ATP-binding cassette sub-family A member 2 (Abca2), Rattus norvegicus [Q9ESR9]

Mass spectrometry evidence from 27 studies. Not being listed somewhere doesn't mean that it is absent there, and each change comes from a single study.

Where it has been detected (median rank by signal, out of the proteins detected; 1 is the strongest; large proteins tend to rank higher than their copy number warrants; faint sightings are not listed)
• cultured neuronal cells [no. 450 of 6300 (1 study)]
• neurointermediate lobe of pituitary [no. 1100 of 7400 (2 studies)]
• spinal cord [no. 2000 of 6200 (3 studies, 2000 to 2200)]
• trigeminal ganglion [no. 1800 of 4800 (1 study)]
• lateral septum [no. 1600 of 3800 (1 study)]
• frontal cortex [no. 2100 of 5800 (2 studies, 1000 to 3200)]
• hippocampus [no. 2300 of 5600 (5 studies, 2000 to 3300)]
• cerebellar white matter [no. 2200 of 4900 (1 study)]
• INS-1 832/13 cells [no. 1900 of 3200 (1 study)]
• kidney [no. 3100 of 7600 (2 studies, 2300 to 3800)]
• oligodendrocyte precursor cells [no. 2200 of 3400 (1 study)]
• brain [no. 3000 of 6100 (2 studies, 2600 to 3400)]
• INS-1E cells [no. 4200 of 10000 (1 study)]
• glomerulus [no. 3300 of 6200 (1 study)]
• cerebral cortex [no. 2700 of 3900 (1 study)]
• cerebellum molecular layer [no. 3200 of 5100 (1 study)]
• kidney tubules [no. 3500 of 5900 (1 study)]
• INS-1 cells [no. 3200 of 4600 (1 study)]
• nucleus accumbens [no. 3800 of 5900 (2 studies, 3000 to 4600)]

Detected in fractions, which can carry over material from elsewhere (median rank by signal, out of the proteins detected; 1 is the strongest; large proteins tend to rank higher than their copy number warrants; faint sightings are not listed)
• frontal cortex, synaptosomes [no. 450 of 6700 (1 study)]
• L6 myoblasts, membranes [no. 1700 of 6200 (1 study)]
• INS-1E cells, membranes [no. 2200 of 9300 (1 study)]

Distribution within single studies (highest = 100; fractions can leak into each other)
• fractions of INS-1E cells: membranes 100, whole 39, nucleus 21, cytoplasm 8

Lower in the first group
• 7-day myotubes vs undifferentiated myoblasts, in membrane-enriched fraction of rat L6 myoblast cell line differentiated into myotubes: 1.3x (n=3)

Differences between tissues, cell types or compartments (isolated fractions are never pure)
• cytoplasm vs total lysate, in Rattus norvegicus INS-1E cells: 7.6x lower (n=3)
• membrane fraction vs total lysate, in Rattus norvegicus INS-1E cells: 2.1x higher (n=3)
• nucleus vs total lysate, in Rattus norvegicus INS-1E cells: 2x lower (n=3)